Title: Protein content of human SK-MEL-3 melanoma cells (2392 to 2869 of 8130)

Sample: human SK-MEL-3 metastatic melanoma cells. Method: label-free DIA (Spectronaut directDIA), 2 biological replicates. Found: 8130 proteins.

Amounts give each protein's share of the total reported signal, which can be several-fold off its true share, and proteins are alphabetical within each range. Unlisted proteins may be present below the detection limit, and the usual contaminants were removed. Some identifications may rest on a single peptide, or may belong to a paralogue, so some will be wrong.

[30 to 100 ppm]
gene	name
AAAS	Aladin
AACS	Acetoacetyl-CoA synthetase
AASDHPPT	L-aminoadipate-semialdehyde dehydrogenase-phosphopantetheinyl transferase
ABCB1	ATP-dependent translocase ABCB1
ABHD14B	Putative protein-lysine deacylase ABHD14B
ACACA	Acetyl-CoA carboxylase 1
ACP6	Lysophosphatidic acid phosphatase type 6
ACY1	Aminoacylase-1
ADNP	Activity-dependent neuroprotector homeobox protein
ADPGK	ADP-dependent glucokinase
AGPAT5	1-acyl-sn-glycerol-3-phosphate acyltransferase epsilon
AKAP12	A-kinase anchor protein 12
AKR1A1	Aldo-keto reductase family 1 member A1
AKR1C2	Aldo-keto reductase family 1 member C2
AKT1S1	Proline-rich AKT1 substrate 1
ALDH3A2	Aldehyde dehydrogenase family 3 member A2
ANAPC1	Anaphase-promoting complex subunit 1
ANGPTL2	Angiopoietin-related protein 2
ANKRD44	Serine/threonine-protein phosphatase 6 regulatory ankyrin repeat subunit B
ANLN	Anillin
AP3M1	AP-3 complex subunit mu-1
AP3S2	AP-3 complex subunit sigma-2
APLP2	Amyloid beta precursor like protein 2
APOE	Apolipoprotein E
APOOL	MICOS complex subunit MIC27
AQR	RNA helicase aquarius
ARFGEF1	Brefeldin A-inhibited guanine nucleotide-exchange protein 1
ARHGAP17	Rho GTPase-activating protein 17
ARHGAP45	Rho GTPase-activating protein 45
ARHGEF7	Rho guanine nucleotide exchange factor 7
ARL3	ADP-ribosylation factor-like protein 3
ARL6IP4	ADP-ribosylation factor-like protein 6-interacting protein 4
ATG4B	Cysteine protease ATG4B
ATG9A	Autophagy-related protein 9A
ATP2B1	Plasma membrane calcium-transporting ATPase 1
ATP6AP2	Renin receptor
ATPAF1	ATP synthase mitochondrial F1 complex assembly factor 1
ATPAF2	ATP synthase mitochondrial F1 complex assembly factor 2
AVL9	Late secretory pathway protein AVL9 homolog
BCKDHA	2-oxoisovalerate dehydrogenase subunit alpha, mitochondrial
BCKDHB	2-oxoisovalerate dehydrogenase subunit beta, mitochondrial
BET1L	BET1-like protein
BRI3	Membrane protein BRI3
BSCL2	Seipin
BYSL	Bystin
CAMK2D	Calcium/calmodulin-dependent protein kinase type II subunit delta
CAP2	Adenylyl cyclase-associated protein 2
CARD16	Caspase recruitment domain-containing protein 16
CARMIL2	Capping protein, Arp2/3 and myosin-I linker protein 2
CARS2	Probable cysteine--tRNA ligase, mitochondrial
CC2D1B	Coiled-coil and C2 domain-containing protein 1B
CCDC38	Coiled-coil domain-containing protein 38
CCNK	Cyclin-K
CDC16	Cell division cycle protein 16 homolog
CDC40	Pre-mRNA-processing factor 17
CDK5RAP3	CDK5 regulatory subunit-associated protein 3
CDK6	Cyclin-dependent kinase 6
CETN2	Centrin-2
CFAP20	Cilia- and flagella-associated protein 20
COA3	Cytochrome c oxidase assembly factor 3 homolog, mitochondrial
COL11A1	Collagen alpha-1(XI) chain
COX20	Cytochrome c oxidase assembly protein COX20, mitochondrial
COX7A2L	Cytochrome c oxidase subunit 7A2-like, mitochondrial
CRMP1	Dihydropyrimidinase-related protein 1
CRNKL1	Crooked neck-like protein 1
CSNK1D	Casein kinase I isoform delta
CTNNB1	Catenin beta-1
CTPS2	CTP synthase 2
CTSK	Cathepsin K
CUL2	Cullin-2
CUL3	Cullin-3
CUL4A	Cullin-4A
CUL5	Cullin-5
CUX1	Homeobox protein cut-like 1
CWC15	Spliceosome-associated protein CWC15 homolog
CYSTM1	Cysteine-rich and transmembrane domain-containing protein 1
DAGLB	Diacylglycerol lipase-beta
DBR1	Lariat debranching enzyme
DCTN5	Dynactin subunit 5
DCTN6	Dynactin subunit 6
DHCR24	Delta(24)-sterol reductase
DHX16	Pre-mRNA-splicing factor ATP-dependent RNA helicase DHX16
DHX36	ATP-dependent DNA/RNA helicase DHX36
DHX8	ATP-dependent RNA helicase DHX8
DIS3L2	DIS3-like exonuclease 2
DNAJB2	DnaJ homolog subfamily B member 2
DNAJC10	DnaJ homolog subfamily C member 10
DNAJC13	DnaJ homolog subfamily C member 13
DNAJC7	DnaJ homolog subfamily C member 7
DNTTIP2	Deoxynucleotidyltransferase terminal-interacting protein 2
DOCK7	Dedicator of cytokinesis protein 7
DPM3	Dolichol-phosphate mannosyltransferase subunit 3
DPY19L1	Protein C-mannosyl-transferase DPY19L1
DRG2	Developmentally-regulated GTP-binding protein 2
DTX3L	E3 ubiquitin-protein ligase DTX3L
DUSP23	Dual specificity protein phosphatase 23
DYNLL1	Dynein light chain 1, cytoplasmic
EARS2	Nondiscriminating glutamyl-tRNA synthetase EARS2, mitochondrial
EEF1A2	Elongation factor 1-alpha 2
EIF2B3	Translation initiation factor eIF2B subunit gamma
EIF2B5	Translation initiation factor eIF2B subunit epsilon
EIF4A2	Eukaryotic initiation factor 4A-II
EMC3	ER membrane protein complex subunit 3
EMC9	ER membrane protein complex subunit 9
ENG	Endoglin
EPB41L1	Band 4.1-like protein 1
EPDR1	Mammalian ependymin-related protein 1
EPS15	Epidermal growth factor receptor substrate 15
EPS15L1	Epidermal growth factor receptor substrate 15-like 1
ERAL1	GTPase Era, mitochondrial
ERGIC1	Endoplasmic reticulum-Golgi intermediate compartment protein 1
ETFDH	Electron transfer flavoprotein-ubiquinone oxidoreductase, mitochondrial
EXOSC3	Exosome complex component RRP40
EXOSC6	Exosome complex component MTR3
EXOSC7	Exosome complex component RRP42
EXOSC8	Exosome complex component RRP43
FABP3	Fatty acid-binding protein, heart
FABP7	Fatty acid-binding protein, brain
FAM114A1	Protein NOXP20
FAM114A2	Protein FAM114A2
FAM184B	Protein FAM184B
FASTKD2	FAST kinase domain-containing protein 2, mitochondrial
FASTKD5	FAST kinase domain-containing protein 5, mitochondrial
FBXO7	F-box only protein 7
FN3KRP	Ketosamine-3-kinase
FOXK2	Forkhead box protein K2
FRG2	Protein FRG2
FRMPD3	FERM and PDZ domain-containing protein 3
GABARAPL2	Gamma-aminobutyric acid receptor-associated protein-like 2
GATAD2A	Transcriptional repressor p66-alpha
GBE1	1,4-alpha-glucan-branching enzyme
GDAP1	Ganglioside-induced differentiation-associated protein 1
GEMIN5	Gem-associated protein 5
GGA2	ADP-ribosylation factor-binding protein GGA2
GID8	Glucose-induced degradation protein 8 homolog
GMEB2	Glucocorticoid modulatory element-binding protein 2
GMFG	Glia maturation factor gamma
GNG5	Guanine nucleotide-binding protein G(I)/G(S)/G(O) subunit gamma-5
GNPTG	N-acetylglucosamine-1-phosphotransferase subunit gamma
GOLGB1	Golgin subfamily B member 1
GOPC	Golgi-associated PDZ and coiled-coil motif-containing protein
GOT1L1	Putative aspartate aminotransferase, cytoplasmic 2
GPAA1	GPI-anchor transamidase component GPAA1
GPAT4	Glycerol-3-phosphate acyltransferase 4
GPD1L	Glycerol-3-phosphate dehydrogenase 1-like protein
GPKOW	G-patch domain and KOW motifs-containing protein
GPX8	Probable glutathione peroxidase 8
GTF3C5	General transcription factor 3C polypeptide 5
GTPBP1	GTP-binding protein 1
GYPC	Glycophorin-C
HACL1	2-hydroxyacyl-CoA lyase 1
HEATR1	HEAT repeat-containing protein 1
HELZ2	3'-5' exoribonuclease HELZ2
HIP1R	Huntingtin-interacting protein 1-related protein
HMGB2	High mobility group protein B2
HMGB3	High mobility group protein B3
HPS5	BLOC-2 complex member HPS5
HSPA14	Heat shock 70 kDa protein 14
IDE	Insulin-degrading enzyme
IGBP1	Immunoglobulin-binding protein 1
IK	Protein Red
IMPDH1	Inosine-5'-monophosphate dehydrogenase 1
INPP4B	Inositol polyphosphate 4-phosphatase type II
IREB2	Iron-responsive element-binding protein 2
IRS2	Insulin receptor substrate 2
ISCU	Iron-sulfur cluster assembly enzyme ISCU
ITCH	E3 ubiquitin-protein ligase Itchy homolog
ITGB1	Integrin beta-1
ITPKB	Inositol-trisphosphate 3-kinase B
JTB	Protein JTB
KANK1	KN motif and ankyrin repeat domain-containing protein 1
KIF2A	Kinesin-like protein KIF2A
KIF3A	Kinesin-like protein KIF3A
KLC4	Kinesin light chain 4
KSR1	Kinase suppressor of Ras 1
KYAT3	Kynurenine--oxoglutarate transaminase 3
LAMTOR4	Ragulator complex protein LAMTOR4
LARP4	La-related protein 4
LAS1L	Ribosomal biogenesis protein LAS1L
LDAH	Lipid droplet-associated hydrolase
LEMD2	LEM domain-containing protein 2
LIN7C	Protein lin-7 homolog C
LIPA	Lysosomal acid lipase/cholesteryl ester hydrolase
LLPH	Protein LLP homolog
LSG1	Large subunit GTPase 1 homolog
LSM14B	Protein LSM14 homolog B
LSM5	U6 snRNA-associated Sm-like protein LSm5
LSM6	U6 snRNA-associated Sm-like protein LSm6
LZTFL1	Leucine zipper transcription factor-like protein 1
MAIP1	m-AAA protease-interacting protein 1, mitochondrial
MAK16	Protein MAK16 homolog
MAP1S	Microtubule-associated protein 1S
MAP2K3	Dual specificity mitogen-activated protein kinase kinase 3
MAP4K4	Mitogen-activated protein kinase kinase kinase kinase 4
MAPK14	Mitogen-activated protein kinase 14
MEIOC	Meiosis-specific coiled-coil domain-containing protein MEIOC
MELTF	Melanotransferrin
METAP2	Methionine aminopeptidase 2
MFN2	Mitofusin-2
MFSD1	Lysosomal dipeptide transporter MFSD1
MFSD12	Major facilitator superfamily domain-containing protein 12
MICAL1	[F-actin]-monooxygenase MICAL1
MINDY3	Ubiquitin carboxyl-terminal hydrolase MINDY-3
MOV10	Helicase MOV-10
MPRIP	Myosin phosphatase Rho-interacting protein
MRGBP	MRG/MORF4L-binding protein
MRM3	rRNA methyltransferase 3, mitochondrial
MRPL16	Large ribosomal subunit protein uL16m
MRPL41	Large ribosomal subunit protein mL41
MRPL43	Large ribosomal subunit protein mL43
MRPL44	Large ribosomal subunit protein mL44
MRPL54	Large ribosomal subunit protein mL54
MRPL9	Large ribosomal subunit protein bL9m
MRPS10	Small ribosomal subunit protein uS10m
MRPS14	Small ribosomal subunit protein uS14m
MRPS16	Small ribosomal subunit protein bS16m
MRPS21	Small ribosomal subunit protein bS21m
MRPS24	Small ribosomal subunit protein uS3m
MRPS25	Small ribosomal subunit protein mS25
MRPS31	Small ribosomal subunit protein mS31
MRPS35	Small ribosomal subunit protein mS35
MSH2	DNA mismatch repair protein Msh2
MSH6	DNA mismatch repair protein Msh6
MSI2	RNA-binding protein Musashi homolog 2
MSTO1	Protein misato homolog 1
MT-ATP6	ATP synthase F(0) complex subunit a
MT-ATP8	ATP synthase F(0) complex subunit 8
MT-CO1	Cytochrome c oxidase subunit 1
MT-CYB	Cytochrome b
MT-ND2	NADH-ubiquinone oxidoreductase chain 2
MTHFD1L	Monofunctional C1-tetrahydrofolate synthase, mitochondrial
NAA10	N-alpha-acetyltransferase 10
NAA20	N-alpha-acetyltransferase 20
NAA25	N-alpha-acetyltransferase 25, NatB auxiliary subunit
NAB2	NGFI-A-binding protein 2
NAPRT	Nicotinate phosphoribosyltransferase
NCK1	SH2/SH3 adapter protein NCK1
NCLN	BOS complex subunit NCLN
NCOA5	Nuclear receptor coactivator 5
NCS1	Neuronal calcium sensor 1
NDUFV3	NADH dehydrogenase [ubiquinone] flavoprotein 3, mitochondrial
NECAP1	Adaptin ear-binding coat-associated protein 1
NECAP2	Adaptin ear-binding coat-associated protein 2
NEDD4	E3 ubiquitin-protein ligase NEDD4
NEK9	Serine/threonine-protein kinase Nek9
NELFE	Negative elongation factor E
NF1	Neurofibromin
NGDN	Neuroguidin
NIP7	60S ribosome subunit biogenesis protein NIP7 homolog
NLE1	Notchless protein homolog 1
NLN	Neurolysin, mitochondrial
NMD3	60S ribosomal export protein NMD3
NME3	Nucleoside diphosphate kinase 3
NOL10	Nucleolar protein 10
NOL11	Nucleolar protein 11
NOL3	Nucleolar protein 3
NOL6	Nucleolar protein 6
NOLC1	Nucleolar and coiled-body phosphoprotein 1
NOSIP	Nitric oxide synthase-interacting protein
NPM3	Nucleoplasmin-3
NPTN	Neuroplastin
NRDC	Nardilysin
NSUN4	5-cytosine rRNA methyltransferase NSUN4
NSUN5	28S rRNA (cytosine-C(5))-methyltransferase
NT5C3A	Cytosolic 5'-nucleotidase 3A
NUBP1	Cytosolic Fe-S cluster assembly factor NUBP1
NUDCD1	NudC domain-containing protein 1
NUDT16	U8 snoRNA-decapping enzyme
NUDT19	Acyl-coenzyme A diphosphatase NUDT19
NUDT4	Diphosphoinositol polyphosphate phosphohydrolase 2
NUP107	Nuclear pore complex protein Nup107
NUP153	Nuclear pore complex protein Nup153
NUP37	Nucleoporin Nup37
NUP50	Nuclear pore complex protein Nup50
NUP85	Nuclear pore complex protein Nup85
NVL	Nuclear valosin-containing protein-like
OGT	UDP-N-acetylglucosamine--peptide N-acetylglucosaminyltransferase 110 kDa subunit
OSGEP	tRNA N6-adenosine threonylcarbamoyltransferase
OXSM	3-oxoacyl-[acyl-carrier-protein] synthase, mitochondrial
PACSIN3	Protein kinase C and casein kinase substrate in neurons protein 3
PAK1	Serine/threonine-protein kinase PAK 1
PAPSS1	Bifunctional 3'-phosphoadenosine 5'-phosphosulfate synthase 1
PARP9	Protein mono-ADP-ribosyltransferase PARP9
PDE4D	3',5'-cyclic-AMP phosphodiesterase 4D
PDE6C	Cone cGMP-specific 3',5'-cyclic phosphodiesterase subunit alpha'
PDXP	Chronophin
PER1	Period circadian protein homolog 1
PGM2L1	Glucose 1,6-bisphosphate synthase
PHC2	Polyhomeotic-like protein 2
PI4K2A	Phosphatidylinositol 4-kinase type 2-alpha
PIGT	GPI-anchor transamidase component PIGT
PIGU	GPI-anchor transamidase component PIGU
PIP4K2C	Phosphatidylinositol 5-phosphate 4-kinase type-2 gamma
PKIG	cAMP-dependent protein kinase inhibitor gamma
PNKD	Probable thioesterase PNKD
POLDIP3	Polymerase delta-interacting protein 3
POLR1F	DNA-directed RNA polymerase I subunit RPA43
POLR2C	DNA-directed RNA polymerase II subunit RPB3
POLR2L	DNA-directed RNA polymerases I, II, and III subunit RPABC5
POP7	Ribonuclease P protein subunit p20
PPAT	Amidophosphoribosyltransferase
PPCS	Phosphopantothenate--cysteine ligase
PPIG	Peptidyl-prolyl cis-trans isomerase G
PPM1A	Protein phosphatase 1A
PPP1R14B	Protein phosphatase 1 regulatory subunit 14B
PPP1R2	Protein phosphatase inhibitor 2
PPP1R8	Nuclear inhibitor of protein phosphatase 1
PPP2R5D	Serine/threonine-protein phosphatase 2A 56 kDa regulatory subunit delta isoform
PPP4C	Serine/threonine-protein phosphatase 4 catalytic subunit
PPT2	Lysosomal thioesterase PPT2
PPWD1	Peptidylprolyl isomerase domain and WD repeat-containing protein 1
PRKAR2B	cAMP-dependent protein kinase type II-beta regulatory subunit
PRKRA	Interferon-inducible double-stranded RNA-dependent protein kinase activator A
PRP4K	Serine/threonine-protein kinase PRP4 homolog
PRPF38A	Pre-mRNA-splicing factor 38A
PRPSAP1	Phosphoribosyl pyrophosphate synthase-associated protein 1
PRRC2B	Protein PRRC2B
PSMB11	Proteasome subunit beta type-11
PSMG1	Proteasome assembly chaperone 1
PTGFRN	Prostaglandin F2 receptor negative regulator
PTRHD1	Putative peptidyl-tRNA hydrolase PTRHD1
PUS7	Pseudouridylate synthase 7 homolog
QSOX1	Sulfhydryl oxidase 1
QSOX2	Sulfhydryl oxidase 2
RAB22A	Ras-related protein Rab-22A
RAB24	Ras-related protein Rab-24
RAB35	Ras-related protein Rab-35
RAB6C	Ras-related protein Rab-6C
RAB9A	Ras-related protein Rab-9A
RABL3	Rab-like protein 3
RAD21	Double-strand-break repair protein rad21 homolog
RAD23A	UV excision repair protein RAD23 homolog A
RANBP10	Ran-binding protein 10
RAP2A	Ras-related protein Rap-2a
RBBP7	Histone-binding protein RBBP7
RBBP9	Serine hydrolase RBBP9
RBCK1	RanBP-type and C3HC4-type zinc finger-containing protein 1
RBM15	RNA-binding protein 15
RBM17	Splicing factor 45
RBM22	Pre-mRNA-splicing factor RBM22
RBM26	RNA-binding protein 26
RBM42	RNA-binding protein 42
RBMXL1	RNA binding motif protein, X-linked-like-1
RDH13	Retinol dehydrogenase 13
RFC3	Replication factor C subunit 3
RGPD5	RANBP2-like and GRIP domain-containing protein 5/6
RHOT2	Mitochondrial Rho GTPase 2
RNF20	E3 ubiquitin-protein ligase BRE1A
RPAP3	RNA polymerase II-associated protein 3
RPP30	Ribonuclease P protein subunit p30
RRP15	RRP15-like protein
RSL24D1	Probable ribosome biogenesis protein RLP24
RTF1	RNA polymerase-associated protein RTF1 homolog
RWDD1	RWD domain-containing protein 1
SAR1A	Small COPII coat GTPase SAR1A
SAR1B	Small COPII coat GTPase SAR1B
SARM1	NAD(+) hydrolase SARM1
SASH1	SAM and SH3 domain-containing protein 1
SCAF8	SR-related and CTD-associated factor 8
SCD	Stearoyl-CoA desaturase
SCRIB	Protein scribble homolog
SDF2	Stromal cell-derived factor 2
SDF2L1	Stromal cell-derived factor 2-like protein 1
SDSL	Serine dehydratase-like
SEC62	Translocation protein SEC62
SEC63	Translocation protein SEC63 homolog
SELENOF	Selenoprotein F
SENP3	Sentrin-specific protease 3
SH3PXD2B	SH3 and PX domain-containing protein 2B
SKIC3	Superkiller complex protein 3
SLC11A2	Natural resistance-associated macrophage protein 2
SLC16A1	Monocarboxylate transporter 1
SLC25A19	Mitochondrial thiamine pyrophosphate carrier
SLC35B4	Nucleotide sugar transporter SLC35B4
SLC43A3	Equilibrative nucleobase transporter 1
SLC67A1	Solute carrier family 67 member A1
SMARCA4	SWI/SNF-related matrix-associated actin-dependent regulator of chromatin subfamily A member 4
SMARCC1	SWI/SNF complex subunit SMARCC1
SMC1A	Structural maintenance of chromosomes protein 1A
SMIM20	Small integral membrane protein 20
SMNDC1	Survival of motor neuron-related-splicing factor 30
SMU1	WD40 repeat-containing protein SMU1
SNAP23	Synaptosomal-associated protein 23
SNAPIN	SNARE-associated protein Snapin
SNX27	Sorting nexin-27
SOX10	Transcription factor SOX-10
SPECC1L	Cytospin-A
SPTBN4	Spectrin beta chain, non-erythrocytic 4
SRA1	Steroid receptor RNA activator 1
SRGAP2	SLIT-ROBO Rho GTPase-activating protein 2
SRPK2	SRSF protein kinase 2
SSU72	RNA polymerase II subunit A C-terminal domain phosphatase SSU72
ST3GAL4	CMP-N-acetylneuraminate-beta-galactosamide-alpha-2,3-sialyltransferase 4
ST6GALNAC1	Alpha-N-acetylgalactosaminide alpha-2,6-sialyltransferase 1
STAM2	Signal transducing adapter molecule 2
STAMBP	STAM-binding protein
STK4	Serine/threonine-protein kinase 4
STRN	Striatin
SUPT4H1	Transcription elongation factor SPT4
SWAP70	Switch-associated protein 70
SYNJ2BP	Synaptojanin-2-binding protein
SYNM	Synemin
TACO1	Translational activator of cytochrome c oxidase 1
TBC1D23	TBC1 domain family member 23
TBC1D9B	TBC1 domain family member 9B
TDRD7	Tudor domain-containing protein 7
THG1L	Probable tRNA(His) guanylyltransferase
THOP1	Thimet oligopeptidase
THUMPD1	THUMP domain-containing protein 1
TK1	Thymidine kinase, cytosolic
TKFC	Triokinase/FMN cyclase
TM7SF3	Transmembrane 7 superfamily member 3
TMED7	Transmembrane emp24 domain-containing protein 7
TMEM102	Transmembrane protein 102
TMEM179B	Transmembrane protein 179B
TMEM192	Transmembrane protein 192
TMEM205	Transmembrane protein 205
TMEM214	Transmembrane protein 214
TMEM59	Transmembrane protein 59
TMEM87A	Transmembrane protein 87A
TMEM87B	Transmembrane protein 87B
TMOD2	Tropomodulin-2
TMX3	Protein disulfide-isomerase TMX3
TOM1L1	TOM1-like protein 1
TOR1AIP1	Torsin-1A-interacting protein 1
TP53BP1	TP53-binding protein 1
TRAM1	Translocating chain-associated membrane protein 1
TRIM3	Tripartite motif-containing protein 3
TRIM47	E3 ubiquitin-protein ligase TRIM47
TRIOBP	TRIO and F-actin-binding protein
TRIP12	E3 ubiquitin-protein ligase TRIP12
TRIP13	Pachytene checkpoint protein 2 homolog
TRMT6	tRNA (adenine(58)-N(1))-methyltransferase non-catalytic subunit TRM6
TRPV4	Transient receptor potential cation channel subfamily V member 4
TSC22D4	TSC22 domain family protein 4
TSKS	Testis-specific serine kinase substrate
TSPYL4	Testis-specific Y-encoded-like protein 4
TSR1	Pre-rRNA-processing protein TSR1 homolog
TSSC4	U5 small nuclear ribonucleoprotein TSSC4
TTYH2	Protein tweety homolog 2
TTYH3	Protein tweety homolog 3
TXNDC9	Thioredoxin domain-containing protein 9
U2SURP	U2 snRNP-associated SURP motif-containing protein
UBA5	Ubiquitin-like modifier-activating enzyme 5
UBE2A	Ubiquitin-conjugating enzyme E2 A
UBE2G2	Ubiquitin-conjugating enzyme E2 G2
UBE2H	Ubiquitin-conjugating enzyme E2 H
UGCG	Ceramide glucosyltransferase
UQCC1	Ubiquinol-cytochrome c reductase complex assembly factor 1
URM1	Ubiquitin-related modifier 1
USP11	Ubiquitin carboxyl-terminal hydrolase 11
USP9X	Ubiquitin carboxyl-terminal hydrolase 9X
UTP14A	U3 small nucleolar RNA-associated protein 14 homolog A
VASP	Vasodilator-stimulated phosphoprotein
VMA22	Vacuolar ATPase assembly protein VMA22
VPS26B	Vacuolar protein sorting-associated protein 26B
VPS33A	Vacuolar protein sorting-associated protein 33A
VPS45	Vacuolar protein sorting-associated protein 45
VPS50	Syndetin
WASH3P/WASH2P	Putative WAS protein family homolog 3
WASHC2C	WASH complex subunit 2C
WASHC4	WASH complex subunit 4
WASHC5	WASH complex subunit 5
WDR43	WD repeat-containing protein 43
WDR5	WD repeat-containing protein 5
WDR55	WD repeat-containing protein 55
WIPI2	WD repeat domain phosphoinositide-interacting protein 2
WLS	Protein wntless homolog
XRCC1	DNA repair protein XRCC1
YAP1	Transcriptional coactivator YAP1
YIPF3	Protein YIPF3
YIPF6	Protein YIPF6
YLPM1	YLP motif-containing protein 1
ZBTB8OS	Protein archease
ZC3H13	Zinc finger CCCH domain-containing protein 13
ZC3HC1	Zinc finger C3HC-type protein 1
ZFPL1	Zinc finger protein-like 1
ZFR	Zinc finger RNA-binding protein